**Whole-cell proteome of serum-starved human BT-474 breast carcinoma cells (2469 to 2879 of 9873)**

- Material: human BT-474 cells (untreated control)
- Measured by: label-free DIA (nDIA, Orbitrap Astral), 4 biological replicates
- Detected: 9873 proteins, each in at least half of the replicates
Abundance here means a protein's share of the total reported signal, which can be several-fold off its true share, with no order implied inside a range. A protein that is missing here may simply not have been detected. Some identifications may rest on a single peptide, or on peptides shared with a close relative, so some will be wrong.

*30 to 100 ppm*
Alanine--tRNA ligase, mitochondrial (AARS2); Alanyl-tRNA editing protein Aarsd1 (AARSD1); Protein AATF (AATF); Active breakpoint cluster region-related protein (ABR); Costars family protein ABRACL (ABRACL); Acyl-coenzyme A thioesterase 8 (ACOT8); Long-chain-fatty-acid--CoA ligase 5 (ACSL5); Beta-centractin (ACTR1B); Alpha-adducin (ADD1).
Acireductone dioxygenase (ADI1); Activity-dependent neuroprotector homeobox protein (ADNP); ADP-ribosylhydrolase ARH3 (ADPRS); Afadin (AFDN); Glycogen debranching enzyme (AGL); Type-1 angiotensin II receptor-associated protein (AGTRAP); Adenylate kinase 4, mitochondrial (AK4); Aldo-keto reductase family 1 member B1 (AKR1B1); Aflatoxin B1 aldehyde reductase member 4 (AKR7L).
Delta-aminolevulinic acid dehydratase (ALAD); Dolichyl-phosphate beta-glucosyltransferase (ALG5); Anaphase-promoting complex subunit 7 (ANAPC7); Rabankyrin-5 (ANKFY1); Acidic leucine-rich nuclear phosphoprotein 32 family member E (ANP32E); Arginine and glutamate-rich protein 1 (ARGLU1); Rho GTPase-activating protein 8 (ARHGAP8); Rho guanine nucleotide exchange factor 1 (ARHGEF1); Rho guanine nucleotide exchange factor 7 (ARHGEF7).
Armadillo repeat-containing protein 8 (ARMC8); cAMP-regulated phosphoprotein 19 (ARPP19); Arrestin domain-containing protein 1 (ARRDC1); Activating signal cointegrator 1 complex subunit 2 (ASCC2); Activating signal cointegrator 1 complex subunit 3 (ASCC3); Set1/Ash2 histone methyltransferase complex subunit ASH2 (ASH2L); Putative Polycomb group protein ASXL3 (ASXL3); ATPase family AAA domain-containing protein 2 (ATAD2); Ubiquitin-like modifier-activating enzyme ATG7 (ATG7).
Aurora kinase A (AURKA); BPTF-associated chromatin complex component 1 (BACC1); Apoptosis regulator BAX (BAX); Breast carcinoma-amplified sequence 1 (BCAS1); BRCA2 and CDKN1A-interacting protein (BCCIP); 2-oxoisovalerate dehydrogenase subunit alpha, mitochondrial (BCKDHA); Branched-chain alpha-ketoacid dehydrogenase kinase (BCKDK); Ribosome biogenesis protein BMS1 homolog (BMS1); Bromodomain-containing protein 4 (BRD4).
Basigin (BSG); UPF0489 protein C5orf22 (C5orf22); UPF0488 protein C8orf33 (C8orf33); UPF0598 protein C8orf82 (C8orf82); Calcium-binding protein 39-like (CAB39L); Probable cysteine--tRNA ligase, mitochondrial (CARS2); Coiled-coil domain-containing protein 124 (CCDC124); CD63 antigen (CD63); Cell division cycle protein 16 homolog (CDC16).
CDK5 regulatory subunit-associated protein 3 (CDK5RAP3); Ceramide synthase 2 (CERS2); Craniofacial development protein 1 (CFDP1); Chromodomain-helicase-DNA-binding protein 8 (CHD8); Charged multivesicular body protein 1a (CHMP1A); ATP-dependent Clp protease proteolytic subunit, mitochondrial (CLPP); N-acylneuraminate cytidylyltransferase (CMAS); Calponin-2 (CNN2); CCR4-NOT transcription complex subunit 3 (CNOT3).
Conserved oligomeric Golgi complex subunit 7 (COG7); COP9 signalosome complex subunit 7a (COPS7A); Cytochrome c oxidase assembly protein COX19 (COX19); Cleavage and polyadenylation specificity factor subunit 4 (CPSF4); Cystatin-C (CST3); RNA polymerase II subunit A C-terminal domain phosphatase (CTDP1); RNA polymerase-associated protein CTR9 homolog (CTR9); Cullin-4B (CUL4B); Homeobox protein cut-like 1 (CUX1).
Lanosterol 14-alpha demethylase (CYP51A1); Dephospho-CoA kinase domain-containing protein (DCAKD); Dynactin subunit 4 (DCTN4); Dynactin subunit 5 (DCTN5); DNA damage-binding protein 2 (DDB2); ATP-dependent DNA helicase DDX31 (DDX31); Probable ATP-dependent RNA helicase DDX56 (DDX56); Death effector domain-containing protein (DEDD); DNA fragmentation factor subunit alpha (DFFA).
ATP-dependent RNA helicase DHX29 (DHX29); ATP-dependent RNA helicase DHX8 (DHX8); Death-inducer obliterator 1 (DIDO1); Disks large homolog 1 (DLG1); DnaJ homolog subfamily C member 13 (DNAJC13); DnaJ homolog subfamily C member 2 (DNAJC2); Dedicator of cytokinesis protein 6 (DOCK6); Cytoplasmic dynein 1 light intermediate chain 1 (DYNC1LI1); Dynein light chain Tctex-type 1 (DYNLT1).
Enhancer of mRNA-decapping protein 3 (EDC3); EARP and GARP complex-interacting protein 1 (EIPR1); ELMO domain-containing protein 2 (ELMOD2); Transcription and mRNA export factor ENY2 (ENY2); Epiplakin (EPPK1); Exonuclease 3'-5' domain-containing protein 2 (EXD2); Exocyst complex component 2 (EXOC2); Exocyst complex component 3 (EXOC3); Exosome complex component RRP41 (EXOSC4).
Fanconi anemia group I protein (FANCI); Fatty acyl-CoA reductase 1 (FAR1); FERM, ARHGEF and pleckstrin domain-containing protein 1 (FARP1); F-box/LRR-repeat protein 18 (FBXL18); L-fucose kinase (FCSK); Peptidyl-prolyl cis-trans isomerase FKBP11 (FKBP11); Protein FMC1 homolog (FMC1); Fructosamine-3-kinase (FN3K); Protein farnesyltransferase subunit beta (FNTB).
Forkhead box protein K1 (FOXK1); Forkhead box protein K2 (FOXK2); Cyclin-G-associated kinase (GAK); Glutamine amidotransferase-like class 1 domain-containing protein 1 (GATD1); GRIP and coiled-coil domain-containing protein 1 (GCC1); Glutamate--cysteine ligase regulatory subunit (GCLM); Gem-associated protein 4 (GEMIN4); ARF GTPase-activating protein GIT1 (GIT1); Glomulin (GLMN).
Ganglioside GM2 activator (GM2A); Vesicle transport protein GOT1B (GOLT1B); Golgi SNAP receptor complex member 1 (GOSR1); GPI-anchor transamidase component GPAA1 (GPAA1); G-patch domain and KOW motifs-containing protein (GPKOW); Glycogen synthase kinase-3 alpha (GSK3A); Maleylacetoacetate isomerase (GSTZ1); General transcription factor IIF subunit 1 (GTF2F1); General transcription factor 3C polypeptide 3 (GTF3C3).
Histone acetyltransferase type B catalytic subunit (HAT1); HBS1-like protein (HBS1L); Holocytochrome c-type synthase (HCCS); Protein deacetylase HDAC6 (HDAC6); Haloacid dehalogenase-like hydrolase domain-containing protein 2 (HDHD2); HEAT repeat-containing protein 3 (HEATR3); Huntingtin-interacting protein 1-related protein (HIP1R); Heat shock factor-binding protein 1 (HSBP1); Hydroxysteroid dehydrogenase-like protein 2 (HSDL2).
Serine protease HTRA2, mitochondrial (HTRA2); Iron-sulfur cluster assembly factor IBA57, mitochondrial (IBA57); Intraflagellar transport protein 27 homolog (IFT27); U3 small nucleolar ribonucleoprotein protein IMP4 (IMP4); Inositol polyphosphate 4-phosphatase type II (INPP4B); Phosphatidylinositol 3,4,5-trisphosphate 5-phosphatase 2 (INPPL1); Integrator complex subunit 11 (INTS11); Isochorismatase domain-containing protein 2 (ISOC2); Inositol-3-phosphate synthase 1 (ISYNA1).
Integrin alpha-2 (ITGA2); Integrin beta-5 (ITGB5); Inositol 1,4,5-trisphosphate-gated calcium channel ITPR3 (ITPR3); Protein IWS1 homolog (IWS1); ER lumen protein-retaining receptor 1 (KDELR1); 3-ketodihydrosphingosine reductase (KDSR); Alpha-ketoglutarate dehydrogenase component 4 (KGD4); Sickle tail protein homolog (KIAA1217); Kinesin-like protein KIF2C (KIF2C).
Kinesin-like protein KIFC1 (KIFC1); Importin subunit alpha-3 (KPNA4); Keratin, type I cytoskeletal 15 (KRT15); Leucine--tRNA ligase, mitochondrial (LARS2); Ribosomal biogenesis protein LAS1L (LAS1L); Plastin-2 (LCP1); DNA ligase 1 (LIG1); LLGL scribble cell polarity complex component 2 (LLGL2); VIP36-like protein (LMAN2L).
LIM and cysteine-rich domains protein 1 (LMCD1); Lysophospholipid acyltransferase 5 (LPCAT3); Leucine-rich repeat-containing protein 57 (LRRC57); Protein LSM14 homolog B (LSM14B); Lysophospholipase-like protein 1 (LYPLAL1); Microtubule-actin cross-linking factor 1, isoforms 1/2/3/4/5 (MACF1); Protein mago nashi homolog (MAGOH); Alpha-mannosidase 2 (MAN2A1); Lysosomal alpha-mannosidase (MAN2B1).
Alpha-mannosidase 2C1 (MAN2C1); Microtubule-associated protein 1S (MAP1S); Dual specificity mitogen-activated protein kinase kinase 1 (MAP2K1); Mitogen-activated protein kinase 13 (MAPK13); Serine/threonine-protein kinase MARK2 (MARK2); Methyl-CpG-binding domain protein 2 (MBD2); Malonyl-CoA-acyl carrier protein transacylase, mitochondrial (MCAT); Multiple coagulation factor deficiency protein 2 (MCFD2); Calcium uniporter protein, mitochondrial (MCU).
Midasin (MDN1); Methyl-CpG-binding protein 2 (MECP2); Mediator of RNA polymerase II transcription subunit 15 (MED15); Mediator of RNA polymerase II transcription subunit 24 (MED24); 7SK snRNA methylphosphate capping enzyme (MEPCE); Methionine aminopeptidase 2 (METAP2); Methyltransferase-like 26 (METTL26); Mitofusin-2 (MFN2); MICOS complex subunit MIC13 (MICOS13).
Alternative protein MKKS (MKKS); MMS19 nucleotide excision repair protein homolog (MMS19); Protein MON2 homolog (MON2); Mortality factor 4-like protein 2 (MORF4L2); DNA-3-methyladenine glycosylase (MPG); rRNA methyltransferase 3, mitochondrial (MRM3); Large ribosomal subunit protein uL18m (MRPL18); Large ribosomal subunit protein mL55 (MRPL55); Small ribosomal subunit protein uS10m (MRPS10).
Large ribosomal subunit protein mL66 (MRPS18A); Small ribosomal subunit protein mS40 (MRPS18B); Small ribosomal subunit protein mS26 (MRPS26); Large ribosomal subunit protein mL65 (MRPS30); Small ribosomal subunit protein mS33 (MRPS33); Small ribosomal subunit protein mS35 (MRPS35); S-methyl-5'-thioadenosine phosphorylase (MTAP); Poly(A) RNA polymerase, mitochondrial (MTPAP); Metaxin-1 (MTX1).
Metaxin-2 (MTX2); Nibrin (NBN); Condensin complex subunit 1 (NCAPD2); SH2/SH3 adapter protein NCK1 (NCK1); Protein NDRG1 (NDRG1); Protein NDRG3 (NDRG3); Nectin-2 (NECTIN2); Cysteine desulfurase (NFS1); Nuclear transcription factor Y subunit beta (NFYB).
NHL repeat-containing protein 2 (NHLRC2); 60S ribosomal export protein NMD3 (NMD3); NmrA-like family domain-containing protein 1 (NMRAL1); Nucleolar complex protein 4 homolog (NOC4L); U3 small nucleolar RNA-associated protein NOL7 (NOL7); Cytosolic 5'-nucleotidase 3A (NT5C3A); 5'-nucleotidase domain-containing protein 2 (NT5DC2); Cytosolic Fe-S cluster assembly factor NUBP2 (NUBP2); Nuclear ubiquitous casein and cyclin-dependent kinase substrate 1 (NUCKS1).
NudC domain-containing protein 2 (NUDCD2); ADP-ribose pyrophosphatase, mitochondrial (NUDT9); Nucleoporin NUP188 (NUP188); Nucleoporin Nup43 (NUP43); Nucleoporin p54 (NUP54); Oxysterol-binding protein-related protein 10 (OSBPL10); Oxysterol-binding protein-related protein 8 (OSBPL8); Serine/threonine-protein kinase PAK 4 (PAK4); Poly(A) polymerase alpha (PAPOLA).
PRKC apoptosis WT1 regulator protein (PAWR); Protein polybromo-1 (PBRM1); Pre-B-cell leukemia transcription factor-interacting protein 1 (PBXIP1); Pericentriolar material 1 protein (PCM1); Protein RRP5 homolog (PDCD11); Programmed cell death protein 4 (PDCD4); Protein disulfide-isomerase A5 (PDIA5); PDZ and LIM domain protein 7 (PDLIM7); Protein pelota homolog (PELO).
Peroxisomal membrane protein 11B (PEX11B); Peroxisomal biogenesis factor 19 (PEX19); PHD finger protein 23 (PHF23); Histone lysine demethylase PHF8 (PHF8); PH-interacting protein (PHIP); Phosphatidylinositol-binding clathrin assembly protein (PICALM); Peptidyl-prolyl cis-trans isomerase NIMA-interacting 1 (PIN1); Phosphatidylinositol 5-phosphate 4-kinase type-2 gamma (PIP4K2C); Pirin (PIR).
PITH domain-containing protein 1 (PITHD1); Serine/threonine-protein kinase N2 (PKN2); Putative phospholipase B-like 2 (PLBD2); Multifunctional procollagen lysine hydroxylase and glycosyltransferase LH3 (PLOD3); Pyridoxal phosphate homeostasis protein (PLPBP); Pleiotropic regulator 1 (PLRG1); Bifunctional polynucleotide phosphatase/kinase (PNKP); Podocalyxin (PODXL); Pogo transposable element with ZNF domain (POGZ).
DNA polymerase epsilon subunit 3 (POLE3); DNA-directed RNA polymerase I subunit RPA1 (POLR1A); DNA-directed RNA polymerase II subunit RPB1 (POLR2A); Serum paraoxonase/arylesterase 2 (PON2); Suppressor of SWI4 1 homolog (PPAN); Peptidyl-prolyl cis-trans isomerase-like 3 (PPIL3); Nuclear inhibitor of protein phosphatase 1 (PPP1R8); Serine/threonine-protein phosphatase 2A 56 kDa regulatory subunit delta isoform (PPP2R5D); Serine/threonine-protein phosphatase 2A 56 kDa regulatory subunit epsilon isoform (PPP2R5E).
DNA primase small subunit (PRIM1); Serine/threonine-protein kinase PRP4 homolog (PRP4K); Pre-mRNA-splicing factor 38B (PRPF38B); Prostasin (PRSS8); Protein tyrosine phosphatase type IVA 2 (PTP4A2); Tyrosine-protein phosphatase non-receptor type 23 (PTPN23); Receptor-type tyrosine-protein phosphatase F (PTPRF); Paxillin (PXN); KH domain-containing RNA-binding protein QKI (QKI).
Ras-related protein Rab-8A (RAB8A); Geranylgeranyl transferase type-2 subunit alpha (RABGGTA); Geranylgeranyl transferase type-2 subunit beta (RABGGTB); Guanine nucleotide exchange factor MSS4 (RABIF); Double-strand-break repair protein rad21 homolog (RAD21); RNA-binding protein 15 (RBM15); RNA-binding protein 27 (RBM27); RNA-binding protein 38 (RBM38); RNA-binding protein 47 (RBM47).
RNA-binding protein with multiple splicing (RBPMS); E3 ubiquitin-protein ligase RBX1 (RBX1); Protein RER1 (RER1); All-trans-retinol 13,14-reductase (RETSAT); Oligoribonuclease, mitochondrial (REXO2); Replication factor C subunit 1 (RFC1); Chaperone Ric-8A (RIC8A); Ribosomal oxygenase 2 (RIOX2); Regulator of microtubule dynamics protein 3 (RMDN3).
E3 ubiquitin-protein ligase BRE1A (RNF20); E3 ubiquitin-protein ligase RNF5 (RNF5); RNA polymerase II-associated protein 3 (RPAP3); Regulation of nuclear pre-mRNA domain-containing protein 2 (RPRD2); Small ribosomal subunit protein uS14 (RPS29); Ribosomal RNA processing protein 1 homolog B (RRP1B); Replication termination factor 2 (RTF2); Protein SAAL1 (SAAL1); Protein strawberry notch homolog 1 (SBNO1).
Protein SCO1 homolog, mitochondrial (SCO1); Syndecan-1 (SDC1); 45 kDa calcium-binding protein (SDF4); Serine dehydratase-like (SDSL); Protein transport protein Sec24A (SEC24A); Protein transport protein Sec24B (SEC24B); Nucleoporin SEH1 (SEH1L); Serpin B8 (SERPINB8); Splicing factor 3B subunit 5 (SF3B5).
SH3 domain-binding protein 4 (SH3BP4); Endophilin-B1 (SH3GLB1); Shootin-1 (SHTN1); Paired amphipathic helix protein Sin3a (SIN3A); Superkiller complex protein 8 (SKIC8); Proton-coupled zinc antiporter SLC30A9, mitochondrial (SLC30A9); Slit homolog 1 protein (SLIT1); Mothers against decapentaplegic homolog 9 (SMAD9); Small acidic protein (SMAP).
SWI/SNF complex subunit SMARCC2 (SMARCC2); SWI/SNF-related matrix-associated actin-dependent regulator of chromatin subfamily D member 2 (SMARCD2); SWI/SNF-related matrix-associated actin-dependent regulator of chromatin subfamily E member 1 (SMARCE1); Synaptosomal-associated protein 23 (SNAP23); Sorting nexin-17 (SNX17); Sorting nexin-27 (SNX27); Sortilin (SORT1); SRSF protein kinase 1 (SRPK1); Signal transducing adapter molecule 2 (STAM2).
Serine/threonine-protein kinase 3 (STK3); Striatin-3 (STRN3); Syntaxin-5 (STX5); Syntaxin-6 (STX6); Transcription elongation factor SPT6 (SUPT6H); Serine/threonine-protein kinase TAO1 (TAOK1); Tapasin (TAPBP); Threonine--tRNA ligase, mitochondrial (TARS2); TBC1 domain family member 23 (TBC1D23).
TRPM8 channel-associated factor 1 (TCAF1); Transcription elongation factor A protein 2 (TCEA2); Telomeric repeat-binding factor 2-interacting protein 1 (TERF2IP); Dimethyladenosine transferase 1, mitochondrial (TFB1M); Alpha-globin transcription factor CP2 (TFCP2); tRNA (guanine(6)-N(2))-methyltransferase THUMP3 (THUMPD3); Mitochondrial import inner membrane translocase subunit Tim23 (TIMM23); Thymidine kinase, cytosolic (TK1); Transducin-like enhancer protein 1 (TLE1).
Transducin-like enhancer protein 3 (TLE3); Talin-2 (TLN2); Transmembrane 9 superfamily member 1 (TM9SF1); Transmembrane emp24 domain-containing protein 1 (TMED1); Transmembrane emp24 domain-containing protein 5 (TMED5); Transmembrane protein 14C (TMEM14C); Transmembrane protein 160 (TMEM160); Transmembrane protein 214 (TMEM214); Transmembrane protein 41B (TMEM41B).
Transmembrane protein 50A (TMEM50A); Mitochondrial import receptor subunit TOM6 homolog (TOMM6); Cellular tumor antigen p53 (TP53); Quinone oxidoreductase PIG3 (TP53I3); Tumor protein D53 (TPD52L1); Trafficking protein particle complex subunit 5 (TRAPPC5); Tripartite motif-containing protein 3 (TRIM3); tRNA (guanine(37)-N(1))-methyltransferase (TRMT5); tRNA (adenine(58)-N(1))-methyltransferase non-catalytic subunit TRM6 (TRMT6).
Transient receptor potential cation channel subfamily M member 4 (TRPM4); Pre-rRNA-processing protein TSR1 homolog (TSR1); Tubulin gamma-1 chain (TUBG1); Gamma-tubulin complex component 2 (TUBGCP2); UDP-N-acetylhexosamine pyrophosphorylase (UAP1); Ubiquitin-conjugating enzyme E2 D1 (UBE2D1); Ubiquitin-conjugating enzyme E2 T (UBE2T); Ubiquitin conjugation factor E4 A (UBE4A); Ubiquitin domain-containing protein UBFD1 (UBFD1).
Ubiquitin-like protein 4A (UBL4A); Ubiquitin-like protein 5 (UBL5); Ubiquitin-like domain-containing CTD phosphatase 1 (UBLCP1); UBX domain-containing protein 4 (UBXN4); UBX domain-containing protein 7 (UBXN7); Ubiquitin carboxyl-terminal hydrolase isozyme L5 (UCHL5); Ubiquitin-related modifier 1 (URM1); Uroporphyrinogen decarboxylase (UROD); Ubiquitin carboxyl-terminal hydrolase 11 (USP11).
U3 small nucleolar RNA-associated protein 14 homolog A (UTP14A); U3 small nucleolar RNA-associated protein 18 homolog (UTP18); Protein VAC14 homolog (VAC14); Intermembrane lipid transfer protein VPS13C (VPS13C); Vacuolar protein sorting-associated protein 16 homolog (VPS16); Vacuolar protein sorting-associated protein 18 homolog (VPS18); Vacuolar protein sorting-associated protein 28 homolog (VPS28); Vacuolar protein sorting-associated protein 45 (VPS45); Vacuolar protein sorting-associated protein 4A (VPS4A).
Putative WAS protein family homolog 3 (WASH3P/WASH2P); Actin nucleation-promoting factor WASL (WASL); WD repeat-containing protein 18 (WDR18); WD repeat-containing protein 3 (WDR3); WD repeat-containing protein 36 (WDR36); WD repeat-containing protein 5 (WDR5); WD repeat-containing protein 75 (WDR75); WD repeat-containing protein 82 (WDR82); Wilms tumor protein 1-interacting protein (WTIP).
YLP motif-containing protein 1 (YLPM1); ATP-dependent zinc metalloprotease YME1L1 (YME1L1); Threonylcarbamoyl-AMP synthase (YRDC); Zinc finger CCHC domain-containing protein 8 (ZCCHC8); Zinc finger protein 217 (ZNF217); Zinc finger protein 638 (ZNF638).